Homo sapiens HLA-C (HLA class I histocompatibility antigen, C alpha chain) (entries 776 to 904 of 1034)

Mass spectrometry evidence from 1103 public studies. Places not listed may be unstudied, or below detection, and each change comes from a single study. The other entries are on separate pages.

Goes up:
• TNFa-mix vs untreated — human Caco-2 cells — 5.1-fold (n=6)
• ancestral SARS-CoV-2 (3 days) vs UV-inactivated ancestral virus — human Calu-3 lung adenocarcinoma cells — 1.8-fold (n=3)
• ancestral SARS-CoV-2 (3 days) vs not infected — human Calu-3 lung adenocarcinoma cells — 1.8-fold (n=3)
• alpha variant SARS-CoV-2 (3 days) vs not infected — human Calu-3 lung adenocarcinoma cells — 1.7-fold (n=3)
• ancestral SARS-CoV-2 (7 days) vs UV-inactivated ancestral virus — human Calu-3 lung adenocarcinoma cells — 2-fold (n=3); this study has 2 more such comparisons
• interferon gamma vs untreated — cultured human cardiac endothelial cells — 4.8-fold (n=3)
• IFNα2a vs untreated — cell surface-enriched proteins from primary human CD14+ monocytes cultured overnight — 1.7-fold (n=5)
• 3 µM Compound X (18 h) vs DMSO vehicle — primary human intrahepatic cholangiocytes grown in culture — 1.7-fold (n=3)
• 24 h after BCR stimulation vs before stimulation — primary chronic lymphocytic leukemia B cells from peripheral blood of patients, cultured ex vivo — 2-fold (n=6)
• 48 h after BCR stimulation vs before stimulation — primary chronic lymphocytic leukemia B cells from peripheral blood of patients, cultured ex vivo — 2.3-fold (n=6)
• 96 h after BCR stimulation vs before stimulation — primary chronic lymphocytic leukemia B cells from peripheral blood of patients, cultured ex vivo — 2.6-fold (n=6)
• differentiated cells vs stem cells — differentiated epithelial cells of human colon organoids grown in vitro vs stem cells of human colon organoids grown in vitro — 1.9-fold (n=3)
• 1% O2 vs 20% O2 for 7 days — primary human coronary artery endothelial cells cultured for 7 days — 1.6-fold (n=5)
• Torin plus ATR inhibitor vs Torin alone — cultured human cells (FamC set) — 1.5-fold (n=4)
• STM METTL3 inhibitor vs DMSO — cultured human cells — 1.5-fold (n=4)
• doxycycline-induced anti-PRSS35 shRNA vs anti-PRSS35 shRNA without doxycycline (DMSO) — extracellular matrix purified from cultured human dermal fibroblasts with inducible shRNA, treated with sorbitol — 2.3-fold (n=3)
• rosiglitazone vs solvent control — adipocytes differentiated in culture from stromal vascular fraction cells of human subcutaneous adipose tissue — 2.6-fold (n=7)
• toxic epidermal necrolysis vs healthy skin — pan-cytokeratin-positive keratinocytes laser-microdissected from FFPE skin biopsies of people — 3.1-fold (n=5)
• Barrett's esophagus vs normal esophagus — esophageal biopsies from humans — 4.5-fold (n=5)
• invasive carcinoma vs FOXJ1-negative epithelium — laser-microdissected epithelial cells from human fallopian tube lesions and high-grade serous carcinoma — 2.4-fold (n=6)
• Sendai virus (8 h) vs uninfected — human fibroblast cells — 1.5-fold (n=2)
• HSV-1 infection 36 h vs 0 h — human gingival fibroblasts cultured in vitro — 2.1-fold (n=3)
• HSV-1 infection 48 h vs 0 h — human gingival fibroblasts cultured in vitro — 2.5-fold (n=3)
• HSV-1 infection 72 h vs 0 h — human gingival fibroblasts cultured in vitro — 2.8-fold (n=3)
• YRDC knockdown vs control knockdown, both in high threonine medium — human GSC456 glioblastoma stem cells — 1.8-fold (n=4)
• IL-1β vs vehicle control — human HaCaT keratinocyte cell pellets — 1.6-fold (n=5)
• chloroquine vs untreated — human Hap1 cells — 2-fold (n=2)
• IFNγ vs untreated — human HAP1 wild-type cells — 3.9-fold (n=3)
• IFNγ vs untreated, in TAP2 knockout cells — human HAP1 TAP2 knockout cells — 3.5-fold (n=3)
• gefitinib-resistant HCC827/GR vs parental HCC827 — human HCC827 lung adenocarcinoma cells — 1.6-fold (n=3)
• alternative oxidase expression vs none, in COX6B1 knockout cells — human HEK293 cells — 2.3-fold (n=3, technical repeats)
• AOX expression in COX6B1 knockout vs COX6B1 knockout — human HEK293 cells — 3.8-fold (n=3)
• chronic heat stress 39 °C for 4 days vs 37 °C, wild type — human HEK293T cells — 1.9-fold (n=3)
• chronic heat stress 39 °C for 4 days vs 37 °C, Hsp90α knockout — human HEK293T cells — 1.8-fold (n=3)
• chronic heat stress 39 °C for 4 days vs 37 °C, Hsp90β knockout — human HEK293T cells — 2.2-fold (n=3)
• MG132 vs DMSO in complete medium — human HEK293T cells — 2-fold (n=4)
• MG132 vs DMSO in cysteine-free medium — human HEK293T cells — 2.2-fold (n=4)
• LYSET knockout vs wild type — lysosomes purified from human HEK293T cells — 7.1-fold (n=3)
• 5 µM tebufenpyrad (24 h) vs DMSO solvent control — culture medium of differentiated human HepaRG cells — 3.6-fold (n=3)
• HCMV infection (48 h) vs mock, in wild-type cells — human HFF-1 foreskin fibroblasts — 4.4-fold (n=4)
• HCMV infection (72 h) vs mock, in wild-type cells — human HFF-1 foreskin fibroblasts — 4.9-fold (n=4)
• HCMV infection (48 h) vs mock, in ZAP knockout cells — human HFF-1 foreskin fibroblasts — 4.3-fold (n=4)
• HCMV infection (72 h) vs mock, in ZAP knockout cells — human HFF-1 foreskin fibroblasts — 4-fold (n=4)
• MG132 (from 2 h after infection) vs no MG132, in vaccinia virus infection at 12 h — human HFFF-TERT fibroblasts — 1.6-fold (n=3)
• sodium butyrate (0.5 mM, 5 days) vs undifferentiated — human HL-60 clone 15 cells — 2.4-fold (n=4)
• sodium butyrate plus IL-5 (5 days) vs undifferentiated — human HL-60 clone 15 cells — 1.9-fold (n=4)
• RSL3 vs vehicle (DMSO) — human HT-1080 fibrosarcoma cells — 1.5-fold (n=3)
• 50 µM mitragynine (24 h) vs DMSO vehicle — human HT-29 colorectal adenocarcinoma cells — 1.7-fold (n=5)
• PRDX6 siRNA vs non-targeting siRNA, in senescent cells — ionizing radiation-induced senescent human hTERT RPE-1 cells — 2.5-fold (n=8)
• FAM134A/B/C, TEX264 and CCPG1 quintuple knockout vs wild type — day-12 induced neurons derived from human H9 embryonic stem cells — 1.5-fold (n=3)
• ATG12 knockout vs wild type — day-12 induced neurons derived from human H9 embryonic stem cells — 2-fold (n=3)
• lesional psoriasis skin vs healthy control skin — laser-microdissected inner epidermis (excluding stratum corneum) of human skin biopsies — 1.9-fold (n=8)
• TNFα and IL-1β stimulation (14 days) vs unstimulated — small extracellular vesicles from the supernatant of human iPSC-derived astrocytes — 3.8-fold (n=5)
• pro-fibrotic conditions (no bFGF, higher seeding density) vs control (bFGF) — decellularized extracellular matrix deposited by iPSC-derived cardiac fibroblasts — 3.7-fold (n=3)
• passage 0 vs day 17 of differentiation — human induced pluripotent stem cells differentiated into keratinocytes in culture — 1.9-fold (n=5)
• IFNγ plus LPS (48 h) vs untreated — macrophages differentiated from human induced pluripotent stem cells — 7.2-fold (n=3)
• IFNγ plus LPS vs IL-4 (48 h) — macrophages differentiated from human induced pluripotent stem cells — 5.9-fold (n=3)
• day 13 of differentiation vs day 0 iPSCs — human Ff-I01 iPSCs differentiated into hepatocyte-like cells in 2D culture — 1.8-fold (n=3)
• day 17 of differentiation vs day 0 iPSCs — human Ff-I01 iPSCs differentiated into hepatocyte-like cells in 2D culture — 2.9-fold (n=2)
• day 21 of differentiation vs day 0 iPSCs — human Ff-I01 iPSCs differentiated into hepatocyte-like cells in 2D culture — 5.3-fold (n=3)
• CTL019 CAR-T cells (3 days) vs no CAR-T cells, non-targeting control — human JeKo-1 mantle cell lymphoma cells with CRISPR activation — 1.9-fold (n=3)
• erdafitinib-resistant vs parental — human JMSU1 bladder cancer cells — 1.6-fold (n=3)
• pitavastatin (24 h) vs DMSO, in BRAF-inhibitor resistant cells — human K029A melanoma cells — 1.5-fold (n=3)
• pitavastatin (24 h) vs DMSO, in LacZ-expressing cells — chronically BRAF-inhibitor adapted human K029A melanoma cells — 1.4-fold (n=3)
• polyomavirus BK nephropathy vs stable graft function control — formalin-fixed paraffin-embedded kidney transplant biopsies from patients — quantified only in BK nephropathy (n=5, technical repeats)
• interferon gamma vs untreated — cultured human kidney endothelial cells — 4-fold (n=3)
• differentiation day 4 (96 h) vs proliferating myoblasts (day -1) — immortalized human KM155C25 skeletal muscle satellite cells — 1.4-fold (n=3)
• lymphocyte-rich hepatocellular carcinoma vs adjacent normal tissue — formalin-fixed paraffin-embedded liver tissue from patients with hepatocellular carcinoma — 1.7-fold (n=13)
• hepatocellular carcinoma tumor vs adjacent non-tumorous liver — immune cell-depleted cell pellets (tumor, hepatocyte and stromal cells) from liver tissue of patients with hepatocellular carcinoma — 1.9-fold (n=29)
• severe alcohol-related hepatitis vs healthy liver — RIPA-soluble protein fraction of human liver tissue — 2.1-fold (n=11)
• severe alcohol-related hepatitis vs alcohol-related cirrhosis — RIPA-soluble protein fraction of human liver tissue — 1.6-fold (n=12)
• severe alcohol-related hepatitis vs healthy liver — RIPA-insoluble protein fraction of human liver tissue — 1.7-fold (n=11)
• 10 nM R1881 vs ethanol vehicle — human LNCaP cells grown in charcoal-stripped serum medium — 1.6-fold (n=3)
• CL1-5 cell line vs CL1-0 cell line — membrane proteins from human lung adenocarcinoma cell lines — 1.7-fold (n=3)
• interferon gamma vs untreated — cultured human lung endothelial cells — 5.6-fold (n=3)
• M1 macrophages vs monocytes — monocyte-derived myeloid cells from healthy human blood donors vs monocytes from healthy human blood donors — 3.5-fold (n=3)
• M2 macrophages vs monocytes — monocyte-derived myeloid cells from healthy human blood donors vs monocytes from healthy human blood donors — 2.2-fold (n=3)
• FGF2 (24 h) vs control — human MCF-7 breast cancer cells — 4.8-fold (n=3)
• FGF4 (24 h) vs control — human MCF-7 breast cancer cells — 2.5-fold (n=3)
• 3T3-L1A-derived extracellular vesicles (2 µg/ml, 48 h) vs untreated — human MCF-7 breast cancer cells — 1.6-fold (n=9)
• cisplatin-resistant vs cisplatin-sensitive — human MDA-MB-231 triple-negative breast cancer cells — 2.5-fold (n=3)
• palbociclib (7 days) vs DMSO, in serum-containing medium — human MDA-MB-231 breast cancer cells — 2-fold (n=2)
• palbociclib (7 days) vs DMSO, serum-free medium for the last 24 h — human MDA-MB-231 breast cancer cells — 1.7-fold (n=3)
• MDA-MB-231 triple-negative breast cancer cells vs non-tumorigenic MCF-10A cells — human MDA-MB-231 breast cancer cells vs human MCF-10A breast epithelial cells — 3.1-fold (n=9)
• radioresistant vs parental (radiosensitive) — human MDA-MB-231 triple-negative breast cancer cells — 3-fold (n=3)
• doxycycline-induced EWSR1-FLI1 knockdown vs untreated — human MHH-ES-1 Ewing sarcoma cells with doxycycline-inducible EWSR1-FLI1 shRNA — 1.7-fold (n=3)
• MMP15 siRNA vs control siRNA — conditioned medium of human MIA PaCa-2 cells — 1.7-fold (n=3)
• IFNα2a vs untreated — cell surface-enriched proteins from primary human pan-monocytes cultured overnight — 1.9-fold (n=2)
• interferon gamma (M1 polarisation) vs M-CSF-only control — surface proteins of human monocyte-derived macrophages differentiated in culture from CD14+ blood monocytes — 1.7-fold (n=2)
• M1 polarization (LPS + IFN-gamma) vs M2 polarization (IL-4 + IL-13) — in vitro polarized macrophages derived from blood monocytes of healthy donors — 2.4-fold (n=3)
• IFN-γ (24 h) vs no IFN-γ, both with negative control siRNA — human NCI-H1944 lung adenocarcinoma cells — 1.6-fold (n=3)
• IFN-γ (48 h) vs no IFN-γ, both with negative control siRNA — human NCI-H1944 lung adenocarcinoma cells — 2.2-fold (n=3)
• IFN-γ (24 h) vs no IFN-γ, both with PTP4A1 siRNA — human NCI-H1944 lung adenocarcinoma cells — 1.6-fold (n=3)
• IFN-γ (48 h) vs no IFN-γ, both with PTP4A1 siRNA — human NCI-H1944 lung adenocarcinoma cells — 2.5-fold (n=3)
• RMC-7977 (168 h) vs DMSO — human PANC-1 pancreatic cancer cells — 2-fold (n=3)
• acinar cell carcinoma vs normal — formalin-fixed paraffin-embedded pancreas tissue from people — 2.8-fold (n=9)
• pancreatoblastoma vs normal — formalin-fixed paraffin-embedded pancreas tissue from people — 3.5-fold (n=9)
• pancreatic ductal adenocarcinoma vs normal — formalin-fixed paraffin-embedded pancreas tissue from people — 3.4-fold (n=9)
• sotorasib (5 days) vs DMSO — human pancreatic ductal adenocarcinoma cells — 1.7-fold (n=3)
• 500 nM brequinar (7 days) vs DMSO — human PaTu-8902 pancreatic cancer cells — 2-fold (n=3)
• 5 uM brequinar (7 days) vs DMSO — human PaTu-8902 pancreatic cancer cells — 1.7-fold (n=3)
• 5 uM brequinar (24 h) vs DMSO — human PaTu-8988T pancreatic cancer cells — 1.7-fold (n=3)
• long-term zinc treatment vs untreated — human PC-3 prostate cancer cells — 2.5-fold (n=3)
• IL-1β priming vs unprimed — conditioned medium of placenta-derived mesenchymal stromal cells from human donors — 2.2-fold (n=3)
• fragile X syndrome vs control — neurons differentiated from human pluripotent stem cells — 1.7-fold (n=4)
• signet ring carcinoma cells vs non-cancerous epithelial cells — laser-microdissected cells from formalin-fixed prostate tissue of a patient with signet ring cell carcinoma — 2.7-fold (n=3)
• day 3 vs day 0 of neuronal induction, 2D culture — human ReNcell neural stem cells differentiated into neurons — 1.5-fold (n=2)
• day 8 vs day 0 of neuronal induction, 2D culture — human ReNcell neural stem cells differentiated into neurons — 2.3-fold (n=2)
• day 18 vs day 0 of neuronal induction, 2D culture — human ReNcell neural stem cells differentiated into neurons — 2.6-fold (n=2)
• day 3 vs day 0 of neuronal induction, 3D culture — human ReNcell neural stem cells differentiated into neurons — 1.4-fold (n=2); this study has 2 more such comparisons
• vemurafenib-resistant vs vemurafenib-sensitive parental cells — human RKO colon carcinoma cells — 2-fold (n=7)
• palbociclib 6 days vs 2 days — human RPE1 cells arrested in G1 with palbociclib — 1.4-fold (n=3)
• palbociclib alone (enlarged) vs palbociclib plus Torin1 for 6 days — human RPE1 cells arrested in G1 with palbociclib — 1.6-fold (n=3)
• rosiglitazone vs DMSO (8 days) — in vitro differentiated human SGBS adipocytes — 1.5-fold (n=3)
• FT671 vs DMSO, undifferentiated — human SH-SY5Y neuroblastoma cells — quantified only in Undiff FT671 (n=3)
• differentiation for 10 days vs undifferentiated, wild type — human SH-SY5Y neuroblastoma cells — 4.1-fold (n=3)
• 3D culture vs 2D culture — human SK-HEP-1 hepatocellular carcinoma cells — 1.5-fold (n=4)
• 2 days after wounding vs 1 day after wounding — full-thickness skin biopsies from leg wounds of healthy older adults — 1.4-fold (n=14)
• 7 days after wounding vs 1 day after wounding — full-thickness skin biopsies from leg wounds of healthy older adults — 1.4-fold (n=14)
• CDS2 knockout vs control sgRNA — human SK-MEL-2 melanoma cells — 1.5-fold (n=4)
• IFNγ priming vs no priming, both infected with EPEC-0 for 2 h — human SNU-C5 colorectal cancer cells — 3.8-fold (n=2)
• IFNγ priming vs no priming, both infected with EPEC-1 for 2 h — human SNU-C5 colorectal cancer cells — 3.4-fold (n=2)
• oxaliplatin vs untreated, both with OGT knockdown — human SW620 colorectal cancer cells — 7.5-fold (n=3)
• TNF plus cycloheximide (4 h) vs before treatment — culture supernatant of human THP-1 cells — quantified only in 4 h (n=4)
• TNF plus cycloheximide (24 h) vs before treatment — culture supernatant of human THP-1 cells — quantified only in 24 h (n=4)
• 40 nM bis-HTE-dd-cGAMP for 18 h vs untreated — human THP-1 monocytic cells — 1.9-fold (n=4)
• LPS + IFNγ (48 h) vs PBS control — PMA-differentiated human THP-1 macrophages — 4.3-fold (n=4)
• M1-like polarization (IFN-gamma + LPS) vs M0 macrophages — PMA-differentiated human THP-1 macrophages — 3.2-fold (n=3)
• tRNALeu(TAA) transfection vs no tRNA, both with 100 nM camptothecin — human TOV-112D ovarian cancer cells treated with transfection reagent — 13-fold (n=3)